# WIPI2 (WD repeat domain, phosphoinositide interacting 2), Macaca fascicularis [A0A2K5VQA0]

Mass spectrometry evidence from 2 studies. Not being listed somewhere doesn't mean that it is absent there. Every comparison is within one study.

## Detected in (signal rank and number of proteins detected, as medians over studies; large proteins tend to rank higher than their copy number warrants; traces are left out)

* cerebral cortex — #2300 of 5300 (1 study)
* spinal cord — #2500 of 5200 (1 study)

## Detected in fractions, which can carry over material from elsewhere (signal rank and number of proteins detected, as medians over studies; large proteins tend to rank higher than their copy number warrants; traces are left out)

* cerebral cortex, synaptosomes — #1500 of 7900 (1 study)